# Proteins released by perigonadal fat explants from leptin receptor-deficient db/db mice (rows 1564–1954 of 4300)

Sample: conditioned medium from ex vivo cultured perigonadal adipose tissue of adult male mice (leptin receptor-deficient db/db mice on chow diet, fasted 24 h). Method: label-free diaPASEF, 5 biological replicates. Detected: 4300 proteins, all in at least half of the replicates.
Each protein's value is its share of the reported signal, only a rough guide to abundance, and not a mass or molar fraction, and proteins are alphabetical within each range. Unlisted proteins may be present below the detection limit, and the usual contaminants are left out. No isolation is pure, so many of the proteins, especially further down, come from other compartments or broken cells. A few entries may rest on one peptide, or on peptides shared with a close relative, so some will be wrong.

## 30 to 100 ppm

| gene name | description | usual location |
| --- | --- | --- |
| Aamdc | Mth938 domain-containing protein | cytoplasm |
| Acbd3 | Golgi resident protein GCP60 | Golgi and mitochondrion |
| Acin1 | Apoptotic chromatin condensation inducer in the nucleus | nucleus and nucleoplasm |
| Acp2 | Lysosomal acid phosphatase | lysosome |
| Actr10 | Actin-related protein 10 | cytoplasm and cytoskeleton |
| Acy1 | Aminoacylase-1 | cytoplasm |
| Ada | Adenosine deaminase | cell membrane and cell junction |
| Adi1 | Acireductone dioxygenase | cytoplasm and nucleus |
| Agfg1 | Arf-GAP domain and FG repeat-containing protein 1 | nucleus and cytoplasmic vesicle |
| Aimp2 | Aminoacyl tRNA synthase complex-interacting multifunctional protein 2 | cytoplasm and cytosol |
| Akap13 | A-kinase anchor protein 13 | cytoplasm and cytosol |
| Akr1b7 | Aldo-keto reductase family 1 member B7 | cytoplasm |
| Akt1s1 | Proline-rich AKT1 substrate 1 | cytoplasm and cytosol |
| Alcam | CD166 antigen | cell membrane and cell projection |
| Aldh1l2 | Mitochondrial 10-formyltetrahydrofolate dehydrogenase | mitochondrion |
| Aldh3b2 | Aldehyde dehydrogenase family 3 member B2 | lipid droplet |
| Angptl4 | Angiopoietin-related protein 4 | secreted and extracellular space |
| Ap1m1 | AP-1 complex subunit mu-1 | Golgi and cytoplasmic vesicle |
| Ap3b1 | AP-3 complex subunit beta-1 | cytoplasmic vesicle and clathrin-coated vesicle membrane |
| Ap3m1 | AP-3 complex subunit mu-1 | Golgi and cytoplasmic vesicle membrane |
| Apobr | Apolipoprotein B receptor | cell membrane |
| Apoo | MICOS complex subunit Mic26 | mitochondrion and endoplasmic reticulum |
| Aprt | Adenine phosphoribosyltransferase | cytoplasm |
| Arfgap3 | ADP-ribosylation factor GTPase-activating protein 3 | cytoplasm and Golgi |
| Arglu1 | Arginine and glutamate-rich protein 1 | nucleus and chromosome |
| Arl2bp | ADP-ribosylation factor-like protein 2-binding protein | cytoplasm and mitochondrion |
| Arpc5l | Actin-related protein 2/3 complex subunit 5-like protein | cytoplasm and cytoskeleton |
| Asap2 | Arf-GAP with SH3 domain, ANK repeat and PH domain-containing protein 2 | cytoplasm and Golgi |
| Asns | Asparagine synthetase [glutamine-hydrolyzing] |  |
| Ass1 | Argininosuccinate synthase | cytoplasm and cytosol |
| Atg4b | Cysteine protease ATG4B | cytoplasm and cytosol |
| Atp6v1f | V-type proton ATPase subunit F | cytoplasmic vesicle and secretory vesicle |
| Bag6 | Large proline-rich protein BAG6 | cytoplasm and cytosol |
| Bcat1 | Branched-chain-amino-acid aminotransferase, cytosolic | cytoplasm |
| Bloc1s5 | Biogenesis of lysosome-related organelles complex 1 subunit 5 |  |
| Bsdc1 | BSD domain-containing protein 1 |  |
| Bsg | Basigin | cell membrane and photoreceptor inner segment |
| C1qtnf9 | Complement C1q and tumor necrosis factor-related protein 9 | secreted |
| C1s1 | Complement C1s-1 subcomponent | secreted and cell surface |
| Ca13 | Carbonic anhydrase 13 |  |
| Cab39l | Calcium-binding protein 39-like |  |
| Camk2g | Calcium/calmodulin-dependent protein kinase type II subunit gamma | sarcoplasmic reticulum membrane |
| Casp6 | Caspase-6 | cytoplasm and nucleus |
| Cbr3 | Carbonyl reductase [NADPH] 3 | cytoplasm |
| Cbx1 | Chromobox protein homolog 1 | nucleus |
| Ccdc6 | Coiled-coil domain-containing protein 6 | cytoplasm and cytoskeleton |
| Ccny | Cyclin-Y | cell membrane |
| Cdc42ep1 | Cdc42 effector protein 1 | endomembrane system and cytoplasm |
| Cdh5 | Cadherin-5 | cell junction and adherens junction |
| Cdk6 | Cyclin-dependent kinase 6 | cytoplasm and nucleus |
| Cert1 | Ceramide transfer protein | cytoplasm and Golgi |
| Chil3 | Chitinase-like protein 3 | secreted and rough endoplasmic reticulum lumen |
| Chkb | Choline/ethanolamine kinase |  |
| Chmp3 | Charged multivesicular body protein 3 | cytoplasm and cytosol |
| Chmp5 | Charged multivesicular body protein 5 | cytoplasm and cytosol |
| Chordc1 | Cysteine and histidine-rich domain-containing protein 1 |  |
| Ciapin1 | Anamorsin | cytoplasm and nucleus |
| Clasp2 | CLIP-associating protein 2 | cytoplasm and cytoskeleton |
| Clns1a | Methylosome subunit pICln | cytoplasm and cytosol |
| Cnot3 | CCR4-NOT transcription complex subunit 3 | nucleus and cytoplasm |
| Cnpy4 | Protein canopy homolog 4 | secreted |
| Cobll1 | Cordon-bleu protein-like 1 |  |
| Commd1 | COMM domain-containing protein 1 | nucleus and cytoplasm |
| Commd3 | COMM domain-containing protein 3 | cytoplasm and nucleus |
| Commd6 | COMM domain-containing protein 6 | nucleus and cytoplasm |
| Commd7 | COMM domain-containing protein 7 | cytoplasmic vesicle |
| Commd9 | COMM domain-containing protein 9 | nucleus and cytoplasmic vesicle |
| Cops6 | COP9 signalosome complex subunit 6 | cytoplasm and nucleus |
| Cox17 | Cytochrome c oxidase copper chaperone | mitochondrion and cytoplasm |
| Cpn1 | Carboxypeptidase N catalytic chain | secreted and extracellular space |
| Crp | C-reactive protein | secreted |
| Csde1 | Cold shock domain-containing protein E1 | cytoplasm and stress granule |
| Ctbp1 | C-terminal-binding protein 1 | cytoplasm and nucleus |
| Cul4b | Cullin-4B | cytoplasm and nucleus |
| Cxcl10 | C-X-C motif chemokine 10 | secreted |
| Cxcl2 | C-X-C motif chemokine 2 | secreted |
| Cxcl5 | C-X-C motif chemokine 5 | secreted |
| Cyct | Cytochrome c, testis-specific | mitochondrion |
| Cyfip1 | Cytoplasmic FMR1-interacting protein 1 | cytoplasm and perinuclear region |
| Ddi2 | Protein DDI1 homolog 2 | cytoplasm and cytosol |
| Ddrgk1 | DDRGK domain-containing protein 1 | endoplasmic reticulum |
| Ddx1 | ATP-dependent RNA helicase DDX1 | nucleus and cytoplasm |
| Ddx3x | ATP-dependent RNA helicase DDX3X | cell membrane and nucleus |
| Ddx5 | Probable ATP-dependent RNA helicase DDX5 | nucleus and nucleolus |
| Ddx6 | Probable ATP-dependent RNA helicase DDX6 | cytoplasm and p-body |
| Dera | Deoxyribose-phosphate aldolase | cytoplasm and cytoplasmic granule |
| Des | Desmin | cytoplasm and myofibril |
| Dhfr | Dihydrofolate reductase | mitochondrion and cytoplasm |
| Dhrs1 | Dehydrogenase/reductase SDR family member 1 | endoplasmic reticulum |
| Dlgap4 | Disks large-associated protein 4 | membrane |
| Dmtn | Dematin | cytoplasm and cytosol |
| Dnaja1 | DnaJ homolog subfamily A member 1 | membrane and cytoplasm |
| Dnajb2 | DnaJ homolog subfamily B member 2 | cytoplasm and nucleus |
| Dnajc8 | DnaJ homolog subfamily C member 8 | nucleus |
| Dpp7 | Dipeptidyl peptidase 2 | lysosome and cytoplasmic vesicle |
| Dst | Dystonin | cytoplasm and cytoskeleton |
| Dtd1 | D-aminoacyl-tRNA deacylase 1 | nucleus and cytoplasm |
| Dym | Dymeclin | cytoplasm and Golgi |
| Eea1 | Early endosome antigen 1 | cytoplasm and early endosome membrane |
| Eef1e1 | Eukaryotic translation elongation factor 1 epsilon-1 | cytoplasm and nucleus |
| Egfr | Epidermal growth factor receptor | cell membrane and endoplasmic reticulum |
| Ehbp1l1 | EH domain-binding protein 1-like protein 1 | endosome and recycling endosome |
| Ehd4 | EH domain-containing protein 4 | early endosome membrane and recycling endosome membrane |
| Eif3d | Eukaryotic translation initiation factor 3 subunit D | cytoplasm |
| Eif4e3 | Eukaryotic translation initiation factor 4E type 3 |  |
| Eipr1 | EARP and GARP complex-interacting protein 1 | Golgi |
| Emd | Emerin | nucleus |
| Endog | Endonuclease G, mitochondrial | mitochondrion |
| Enpep | Glutamyl aminopeptidase | cell membrane |
| Evl | Ena/VASP-like protein | cytoplasm and cytoskeleton |
| Ewsr1 | RNA-binding protein EWS | nucleus and cytoplasm |
| Ezr | Ezrin | apical cell membrane and cell projection |
| F13b | Coagulation factor XIII B chain | secreted |
| Fadd | FAS-associated death domain protein | cytoplasm |
| Fahd2a | Oxaloacetate tautomerase Fahd2a, mitochondrial | mitochondrion |
| Fam50a | Protein FAM50A | nucleus |
| Fbln2 | Fibulin-2 | secreted and extracellular space |
| Fbxo22 | F-box only protein 22 | cytoplasm and myofibril |
| Fcgr2 | Low affinity immunoglobulin gamma Fc region receptor II | cell membrane and cytoplasm |
| Fech | Ferrochelatase, mitochondrial | mitochondrion |
| Fer | Tyrosine-protein kinase Fer | cytoplasm and cytoskeleton |
| Fez2 | Fasciculation and elongation protein zeta-2 |  |
| Fgfr1op2 | FGFR1 oncogene partner 2 homolog | cytoplasm |
| Fhit | Bis(5'-adenosyl)-triphosphatase | cytoplasm and nucleus |
| Fkbp2 | Peptidyl-prolyl cis-trans isomerase FKBP2 | endoplasmic reticulum |
| Fmr1 | Fragile X messenger ribonucleoprotein 1 | cytoplasm and cytoplasmic ribonucleoprotein granule |
| Fxn | Frataxin, mitochondrial | mitochondrion and cytoplasm |
| Fzd4 | Frizzled-4 | cell membrane |
| Gclc | Glutamate--cysteine ligase catalytic subunit |  |
| Ggact | Gamma-glutamylaminecyclotransferase |  |
| Gid8 | Glucose-induced degradation protein 8 homolog | cytoplasm and nucleus |
| Gimap4 | GTPase IMAP family member 4 | cytoplasm and cytosol |
| Glb1 | Beta-galactosidase | lysosome |
| Gmppa | Mannose-1-phosphate guanylyltransferase regulatory subunit alpha | cytoplasm |
| Gna11 | Guanine nucleotide-binding protein subunit alpha-11 | cell membrane and cytoplasm |
| Gnb2 | Guanine nucleotide-binding protein G(I)/G(S)/G(T) subunit beta-2 | cytoplasm and perinuclear region |
| Gng5 | Guanine nucleotide-binding protein G(I)/G(S)/G(O) subunit gamma-5 | cell membrane |
| Gnpda2 | Glucosamine-6-phosphate deaminase 2 | cytoplasm |
| Gnpnat1 | Glucosamine 6-phosphate N-acetyltransferase | Golgi and endosome membrane |
| Gns | N-acetylglucosamine-6-sulfatase | lysosome |
| Gosr2 | Golgi SNAP receptor complex member 2 | Golgi and endoplasmic reticulum |
| Gpihbp1 | Glycosylphosphatidylinositol-anchored high density lipoprotein-binding protein 1 | apical cell membrane and basolateral cell membrane |
| Gskip | GSK3B-interacting protein | cytoplasm and nucleus |
| Gstt2 | Glutathione S-transferase theta-2 | cytoplasm and cytosol |
| Guk1 | Guanylate kinase | photoreceptor inner segment and cytoplasm |
| H2ac21 | Histone H2A type 2-B | nucleus and chromosome |
| Hadhb | Trifunctional enzyme subunit beta, mitochondrial | mitochondrion and endoplasmic reticulum |
| Hexb | Beta-hexosaminidase subunit beta | lysosome and cytoplasmic vesicle |
| Hgfac | Hepatocyte growth factor activator serine protease | secreted |
| Hgh1 | Protein HGH1 homolog |  |
| Hgs | Hepatocyte growth factor-regulated tyrosine kinase substrate | cytoplasm and early endosome membrane |
| Hk3 | Hexokinase-3 |  |
| Hmgb2 | High mobility group protein B2 | nucleus and chromosome |
| Hmgcs1 | Hydroxymethylglutaryl-CoA synthase, cytoplasmic | cytoplasm |
| Hnrnpl | Heterogeneous nuclear ribonucleoprotein L | nucleus and nucleoplasm |
| Hnrnpul2 | Heterogeneous nuclear ribonucleoprotein U-like protein 2 | nucleus |
| Hras | GTPase HRas | cell membrane and Golgi |
| Hspa4l | Heat shock 70 kDa protein 4L | cytoplasm and nucleus |
| Htatip2 | Protein HTATIP2 | cytoplasm |
| Htra1 | Serine protease HTRA1 | cell membrane and secreted |
| Htra2 | Serine protease HTRA2, mitochondrial | mitochondrion |
| Iars1 | Isoleucine--tRNA ligase, cytoplasmic | cytoplasm and cytosol |
| Iars2 | Isoleucine--tRNA ligase, mitochondrial | mitochondrion |
| Idh3g | Isocitrate dehydrogenase [NAD] subunit gamma 1, mitochondrial | mitochondrion |
| Ifi211 | Interferon-activable protein 211 | nucleus |
| Igfbp3 | Insulin-like growth factor-binding protein 3 | secreted |
| Igkv5-48 | Immunoglobulin kappa variable 5-48 |  |
| Ikbkg | NF-kappa-B essential modulator | cytoplasm and nucleus |
| Il1rn | Interleukin-1 receptor antagonist protein | secreted and cytoplasm |
| Il6 | Interleukin-6 | secreted |
| Ilf2 | Interleukin enhancer-binding factor 2 | nucleus and nucleolus |
| Ilf3 | Interleukin enhancer-binding factor 3 | nucleus and nucleolus |
| Inmt | Indolethylamine N-methyltransferase | cytoplasm |
| Inpp5a | Inositol polyphosphate-5-phosphatase A | cell membrane and cell projection |
| Irf3 | Interferon regulatory factor 3 | cytoplasm and nucleus |
| Isoc2b | Isochorismatase domain-containing protein 2B | cytoplasm and nucleus |
| Itih3 | Inter-alpha-trypsin inhibitor heavy chain H3 | secreted |
| Itih5 | Inter-alpha-trypsin inhibitor heavy chain H5 | secreted |
| Jchain | Immunoglobulin J chain | secreted |
| Jpt1 | Jupiter microtubule associated homolog 1 | nucleus and cytoplasm |
| Kank2 | KN motif and ankyrin repeat domain-containing protein 2 | cytoplasm and mitochondrion |
| Kgd4 | Alpha-ketoglutarate dehydrogenase component 4 | mitochondrion |
| Kif5b | Kinesin-1 heavy chain | cytoplasm and cytoskeleton |
| Kras | GTPase KRas | cell membrane and endomembrane system |
| Krt19 | Keratin, type I cytoskeletal 19 |  |
| Kyat3 | Kynurenine--oxoglutarate transaminase 3 |  |
| Lars1 | Leucine--tRNA ligase, cytoplasmic | cytoplasm |
| Lcat | Phosphatidylcholine-sterol acyltransferase | secreted |
| Lgals3bp | Galectin-3-binding protein | secreted and extracellular space |
| Lman2 | Vesicular integral-membrane protein VIP36 | Golgi |
| Lmnb2 | Lamin-B2 | nucleus |
| Lonp1 | Lon protease homolog, mitochondrial | mitochondrion |
| Lpin1 | Phosphatidate phosphatase LPIN1 | mitochondrion and cytoplasm |
| Lsm1 | U6 snRNA-associated Sm-like protein LSm1 | cytoplasm and p-body |
| Lsm8 | U6 snRNA-associated Sm-like protein LSm8 | nucleus |
| Lss | Lanosterol synthase | endoplasmic reticulum |
| Ltn1 | E3 ubiquitin-protein ligase listerin | cytoplasm and cytosol |
| Ly86 | Lymphocyte antigen 86 | secreted and extracellular space |
| Macf1 | Microtubule-actin cross-linking factor 1, isoforms 1/2/3/4 | cytoplasm and cytoskeleton |
| Magoh/Magohb | Protein mago nashi homolog | nucleus and cytoplasm |
| Map1s | Microtubule-associated protein 1S | nucleus and cytoplasm |
| Mapk9 | Mitogen-activated protein kinase 9 | cytoplasm and nucleus |
| Mat2a | S-adenosylmethionine synthase isoform type-2 |  |
| Mbl1 | Mannose-binding protein A | secreted |
| Mccc2 | Methylcrotonoyl-CoA carboxylase beta chain, mitochondrial | mitochondrion |
| Mea1 | Male-enhanced antigen 1 |  |
| Mecp2 | Methyl-CpG-binding protein 2 | nucleus |
| Mfge8 | Lactadherin | membrane and secreted |
| Mgst1 | Microsomal glutathione S-transferase 1 | endoplasmic reticulum and mitochondrion |
| Mindy1 | Ubiquitin carboxyl-terminal hydrolase MINDY-1 |  |
| Mmp2 | 72 kDa type IV collagenase | secreted and extracellular space |
| Mob4 | MOB-like protein phocein | cytoplasm and perinuclear region |
| Mrrf | Ribosome-recycling factor, mitochondrial | mitochondrion |
| Mthfd1 | C-1-tetrahydrofolate synthase, cytoplasmic | cytoplasm |
| Myef2 | Myelin expression factor 2 | nucleus |
| Myo1c | Unconventional myosin-Ic | cytoplasm and nucleus |
| Naa50 | N-alpha-acetyltransferase 50 | cytoplasm and nucleus |
| Naga | Alpha-N-acetylgalactosaminidase | lysosome |
| Ndrg3 | Protein NDRG3 |  |
| Ndufv3 | NADH dehydrogenase [ubiquinone] flavoprotein 3, mitochondrial | mitochondrion |
| Niban1 | Protein Niban 1 | cytoplasm and membrane |
| Nme3 | Nucleoside diphosphate kinase 3 | mitochondrion and cytoplasm |
| Nono | Non-POU domain-containing octamer-binding protein | nucleus and nucleolus |
| Npm3 | Nucleoplasmin-3 | nucleus and nucleolus |
| Nrbp1 | Nuclear receptor-binding protein | cytoplasm and cell cortex |
| Nrcam | Neuronal cell adhesion molecule | cell membrane and cell projection |
| Nrp1 | Neuropilin-1 | mitochondrion and cell membrane |
| Nsf | Vesicle-fusing ATPase | cytoplasm |
| Nt5c2 | Cytosolic purine 5'-nucleotidase | cytoplasm and cytosol |
| Nubp1 | Cytosolic Fe-S cluster assembly factor NUBP1 | cytoplasm and nucleus |
| Nudt18 | 8-oxo-dGDP phosphatase NUDT18 |  |
| Nudt21 | Cleavage and polyadenylation specificity factor subunit 5 | nucleus and cytoplasm |
| Nudt4 | Diphosphoinositol polyphosphate phosphohydrolase 2 | cytoplasm |
| Osbpl11 | Oxysterol-binding protein-related protein 11 | late endosome membrane and Golgi |
| Pafah2 | Platelet-activating factor acetylhydrolase 2, cytoplasmic | cytoplasm and membrane |
| Pam | Peptidyl-glycine alpha-amidating monooxygenase | cytoplasmic vesicle and secretory vesicle membrane |
| Paox | Peroxisomal N(1)-acetyl-spermine/spermidine oxidase | peroxisome and cytoplasm |
| Papln | Papilin | secreted |
| Pcca | Propionyl-CoA carboxylase alpha chain, mitochondrial | mitochondrion |
| Pcna | Proliferating cell nuclear antigen | nucleus |
| Pcyt2 | Ethanolamine-phosphate cytidylyltransferase |  |
| Pdap1 | 28 kDa heat- and acid-stable phosphoprotein |  |
| Pdlim1 | PDZ and LIM domain protein 1 | cytoplasm and cytoskeleton |
| Pfdn1 | Prefoldin subunit 1 |  |
| Pfkl | ATP-dependent 6-phosphofructokinase, liver type | cytoplasm |
| Pgm2 | Phosphopentomutase | cytoplasm and cytosol |
| Pgpep1 | Pyroglutamyl-peptidase 1 | cytoplasm |
| Phldb1 | Pleckstrin homology-like domain family B member 1 |  |
| Pir | Pirin | nucleus and cytoplasm |
| Pitrm1 | Presequence protease, mitochondrial | mitochondrion |
| Pla2g7 | Platelet-activating factor acetylhydrolase | secreted and extracellular space |
| Pld3 | 5'-3' exonuclease PLD3 | endoplasmic reticulum and lysosome |
| Plod1 | Procollagen-lysine,2-oxoglutarate 5-dioxygenase 1 | rough endoplasmic reticulum membrane |
| Ppp1r12b | Protein phosphatase 1 regulatory subunit 12B | cytoplasm and cytoskeleton |
| Ppp1r12c | Protein phosphatase 1 regulatory subunit 12C | cytoplasm and cytoskeleton |
| Ppp1r18 | Phostensin | cytoplasm and cytoskeleton |
| Ppp2cb | Serine/threonine-protein phosphatase 2A catalytic subunit beta isoform | cytoplasm and nucleus |
| Ppp3r1 | Calcineurin subunit B type 1 | cytoplasm and cytosol |
| Ppp5c | Serine/threonine-protein phosphatase 5 | nucleus and cytoplasm |
| Ppp6r3 | Serine/threonine-protein phosphatase 6 regulatory subunit 3 | cytoplasm and nucleus |
| Prkar2a | cAMP-dependent protein kinase type II-alpha regulatory subunit | cytoplasm and cell membrane |
| Prorsd1 | Prolyl-tRNA synthetase associated domain-containing protein 1 |  |
| Prpsap2 | Phosphoribosyl pyrophosphate synthase-associated protein 2 |  |
| Prrc1 | Protein PRRC1 | Golgi and cytoplasm |
| Prune1 | Exopolyphosphatase PRUNE1 | cytoplasm and nucleus |
| Psmc4 | 26S proteasome regulatory subunit 6B | cytoplasm and nucleus |
| Psmd10 | 26S proteasome non-ATPase regulatory subunit 10 | cytoplasm and nucleus |
| Psmf1 | Proteasome inhibitor PI31 subunit | cytoplasm and endoplasmic reticulum |
| Ptbp3 | Polypyrimidine tract-binding protein 3 |  |
| Ptges2 | Prostaglandin E synthase 2 | Golgi and nucleus |
| Ptpn6 | Tyrosine-protein phosphatase non-receptor type 6 | cytoplasm and nucleus |
| Ptprg | Receptor-type tyrosine-protein phosphatase gamma | membrane |
| Ptrhd1 | Putative peptidyl-tRNA hydrolase PTRHD1 |  |
| Pym1 | Partner of Y14 and mago | cytoplasm and nucleus |
| Rab14 | Ras-related protein Rab-14 | recycling endosome and early endosome membrane |
| Rab5b | Ras-related protein Rab-5B | cell membrane and early endosome membrane |
| Rab6a | Ras-related protein Rab-6A | Golgi and cytoplasmic vesicle |
| Rabep1 | Rab GTPase-binding effector protein 1 | cytoplasm and early endosome |
| Rabep2 | Rab GTPase-binding effector protein 2 | cytoplasm and early endosome |
| Ranbp3 | Ran-binding protein 3 | cytoplasm and nucleus |
| Rangap1 | Ran GTPase-activating protein 1 | cytoplasm and nucleus |
| Rarres2 | Retinoic acid receptor responder protein 2 | secreted |
| Rbx1 | E3 ubiquitin-protein ligase RBX1 | cytoplasm and nucleus |
| Rcn2 | Reticulocalbin-2 | endoplasmic reticulum |
| Reep6 | Receptor expression-enhancing protein 6 | endoplasmic reticulum and cytoplasmic vesicle |
| Relch | RAB11-binding protein RELCH | recycling endosome and Golgi |
| Ric8a | Chaperone Ric-8A | cytoplasm and cell cortex |
| Rpl14 | Large ribosomal subunit protein eL14 | cytoplasm |
| Rpl17 | Large ribosomal subunit protein uL22 | cytoplasm |
| Rpl24 | Large ribosomal subunit protein eL24 | cytoplasm |
| Rpl27 | Large ribosomal subunit protein eL27 | cytoplasm and cytosol |
| Rpl3 | Large ribosomal subunit protein uL3 | nucleus and nucleolus |
| Rpl34 | Large ribosomal subunit protein eL34 | cytoplasm and cytosol |
| Rps11 | Small ribosomal subunit protein uS17 | cytoplasm and nucleus |
| Rps15 | Small ribosomal subunit protein uS19 | cytoplasm |
| Rps15a | Small ribosomal subunit protein uS8 | cytoplasm and nucleus |
| Rps17 | Small ribosomal subunit protein eS17 | cytoplasm and nucleus |
| Rps27 | Small ribosomal subunit protein eS27 | cytoplasm and nucleus |
| Rps27l | Small ribosomal subunit protein eS27-like |  |
| Rras | Ras-related protein R-Ras | cell membrane |
| Rtcb | RNA-splicing ligase RtcB homolog | nucleus and cytoplasm |
| Rtn4rl2 | Reticulon-4 receptor-like 2 | cell membrane and membrane raft |
| Ruvbl1 | RuvB-like 1 | nucleus and nucleoplasm |
| S100a9 | Protein S100-A9 | secreted and cytoplasm |
| Sarnp | SAP domain-containing ribonucleoprotein | nucleus |
| Sash3 | SAM and SH3 domain-containing protein 3 |  |
| Scpep1 | Retinoid-inducible serine carboxypeptidase | secreted |
| Sdhaf2 | Succinate dehydrogenase assembly factor 2, mitochondrial | mitochondrion |
| Sdhaf4 | Succinate dehydrogenase assembly factor 4, mitochondrial | mitochondrion |
| Sec13 | Protein SEC13 homolog | cytoplasmic vesicle and copii-coated vesicle membrane |
| Sepsecs | O-phosphoseryl-tRNA(Sec) selenium transferase | cytoplasm |
| Serpina1e | Alpha-1-antitrypsin 1-5 | secreted |
| Sf3a1 | Splicing factor 3A subunit 1 | nucleus |
| Sf3b1 | Splicing factor 3B subunit 1 | nucleus |
| Sh3gl1 | Endophilin-A2 | cytoplasm and early endosome membrane |
| Sh3pxd2b | SH3 and PX domain-containing protein 2B | cytoplasm and cell projection |
| Shtn1 | Shootin-1 | perikaryon and cell projection |
| Slc66a3 | Solute carrier family 66 member 3 | membrane |
| Slk | STE20-like serine/threonine-protein kinase | cytoplasm |
| Sltm | SAFB-like transcription modulator | nucleus |
| Smap1 | Stromal membrane-associated protein 1 | cell membrane |
| Smpdl3a | Cyclic GMP-AMP phosphodiesterase SMPDL3A | secreted |
| Smyd5 | Protein-lysine N-trimethyltransferase SMYD5 | cytoplasm |
| Snap23 | Synaptosomal-associated protein 23 | cell membrane and synapse |
| Snap29 | Synaptosomal-associated protein 29 | cytoplasm and Golgi |
| Snapin | SNARE-associated protein Snapin | membrane and cytoplasm |
| Snrpe | Small nuclear ribonucleoprotein E | cytoplasm and cytosol |
| Sntb1 | Beta-1-syntrophin | cell membrane and sarcolemma |
| Snx7 | Sorting nexin-7 | early endosome membrane |
| Snx9 | Sorting nexin-9 | cytoplasmic vesicle membrane and cell membrane |
| Spag7 | Sperm-associated antigen 7 | nucleus |
| Sqstm1 | Sequestosome-1 | cytoplasmic vesicle and autophagosome |
| Srp14 | Signal recognition particle 14 kDa protein | cytoplasm |
| Srp9 | Signal recognition particle 9 kDa protein | cytoplasm |
| Srsf2 | Serine/arginine-rich splicing factor 2 | nucleus and nucleoplasm |
| Srsf3 | Serine/arginine-rich splicing factor 3 | nucleus and cytoplasm |
| Srsf7 | Serine/arginine-rich splicing factor 7 | nucleus and cytoplasm |
| Ssbp1 | Single-stranded DNA-binding protein, mitochondrial | mitochondrion |
| Ssu72 | RNA polymerase II subunit A C-terminal domain phosphatase SSU72 | nucleus and cytoplasm |
| Stat5b | Signal transducer and activator of transcription 5B | cytoplasm and nucleus |
| Stc1 | Stanniocalcin-1 | secreted |
| Stk24 | Serine/threonine-protein kinase 24 | cytoplasm and nucleus |
| Stk3 | Serine/threonine-protein kinase 3 | cytoplasm and nucleus |
| Strn | Striatin | cytoplasm and membrane |
| Stub1 | E3 ubiquitin-protein ligase CHIP | cytoplasm and nucleus |
| Stx4 | Syntaxin-4 | cell membrane and cell projection |
| Sumo2 | Small ubiquitin-related modifier 2 | nucleus and pml body |
| Syne2 | Nesprin-2 | nucleus and sarcoplasmic reticulum membrane |
| Szrd1 | SUZ RNA-binding domain-containing |  |
| Tbc1d9b | TBC1 domain family member 9B | membrane |
| Tcea1 | Transcription elongation factor A protein 1 | nucleus |
| Tgfbr1 | TGF-beta receptor type-1 | cell membrane and cell junction |
| Thoc3 | THO complex subunit 3 | nucleus |
| Thrap3 | Thyroid hormone receptor-associated protein 3 | nucleus and nucleoplasm |
| Thtpa | Thiamine-triphosphatase | cytoplasm |
| Tigar | Fructose-2,6-bisphosphatase TIGAR | cytoplasm and nucleus |
| Timm10 | Mitochondrial import inner membrane translocase subunit Tim10 | mitochondrion |
| Timm44 | Mitochondrial import inner membrane translocase subunit TIM44 | mitochondrion |
| Tjp1 | Tight junction protein 1 | cell membrane and cell junction |
| Tkfc | Triokinase/FMN cyclase |  |
| Tma7 | Translation machinery-associated protein 7 |  |
| Tmlhe | Trimethyllysine dioxygenase, mitochondrial | mitochondrion |
| Tnpo1 | Transportin-1 | cytoplasm and nucleus |
| Tns3 | Tensin-3 | cell junction and focal adhesion |
| Tom1l2 | TOM1-like protein 2 |  |
| Tomm22 | Mitochondrial import receptor subunit TOM22 homolog | mitochondrion |
| Tpp2 | Tripeptidyl-peptidase 2 | cytoplasm and nucleus |
| Trappc6b | Trafficking protein particle complex subunit 6B | Golgi and endoplasmic reticulum |
| Trmt112 | Multifunctional methyltransferase subunit TRM112-like protein | nucleus and nucleoplasm |
| Trnt1 | CCA tRNA nucleotidyltransferase 1, mitochondrial | mitochondrion and cytoplasm |
| Tsr2 | Pre-rRNA-processing protein TSR2 homolog |  |
| Ttll12 | Tubulin--tyrosine ligase-like protein 12 | cytoplasm and midbody |
| Tubal3 | Tubulin alpha chain-like 3 | cytoplasm and cytoskeleton |
| Txnrd1 | Thioredoxin reductase 1, cytoplasmic | cytoplasm |
| Uba3 | NEDD8-activating enzyme E1 catalytic subunit |  |
| Ube2a | Ubiquitin-conjugating enzyme E2 A | late endosome and lysosome |
| Ube2m | NEDD8-conjugating enzyme Ubc12 |  |
| Ube3a | Ubiquitin-protein ligase E3A | cytoplasm and nucleus |
| Ubl3 | Ubiquitin-like protein 3 | cell membrane |
| Ublcp1 | Ubiquitin-like domain-containing CTD phosphatase 1 | nucleus |
| Uck1 | Uridine-cytidine kinase 1 |  |
| Ufc1 | Ubiquitin-fold modifier-conjugating enzyme 1 |  |
| Uros | Uroporphyrinogen-III synthase | cytoplasm and cytosol |
| Vamp3 | Vesicle-associated membrane protein 3 | early endosome membrane and recycling endosome membrane |
| Vasp | Vasodilator-stimulated phosphoprotein | cytoplasm and cytoskeleton |
| Vcan | Versican core protein | secreted and extracellular space |
| Vps36 | Vacuolar protein-sorting-associated protein 36 | cytoplasm and endosome |
| Vta1 | Vacuolar protein sorting-associated protein VTA1 homolog | cytoplasm and endosome membrane |
| Washc2 | WASH complex subunit 2 | early endosome membrane and cell membrane |
| Xpo1 | Exportin-1 | cytoplasm and nucleus |
| Znrd2 | Protein ZNRD2 | cytoplasm |